Title: LDBPK_301680 (CRAL-TRIO domain-containing protein), Leishmania donovani [E9BLR1]

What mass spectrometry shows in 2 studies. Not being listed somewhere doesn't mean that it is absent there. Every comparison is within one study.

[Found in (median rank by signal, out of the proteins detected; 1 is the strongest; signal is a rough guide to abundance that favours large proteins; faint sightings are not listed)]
* cultured cells: no. 1200 of 5800 (2 studies, 1100 to 1300)
* axenic amastigotes: no. 1500 of 2500 (1 study)

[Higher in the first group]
* 24 h putrescine starvation vs putrescine-supplemented 0 h [Leishmania donovani ornithine decarboxylase deletion (del-odc) promastigotes]: 1.3-fold (n=3)
* 48 h putrescine starvation vs putrescine-supplemented 0 h [Leishmania donovani ornithine decarboxylase deletion (del-odc) promastigotes]: 1.5-fold (n=3)
* 48 h spermidine starvation vs spermidine-supplemented 0 h [Leishmania donovani spermidine synthase deletion (del-spdsyn) promastigotes]: 1.3-fold (n=3)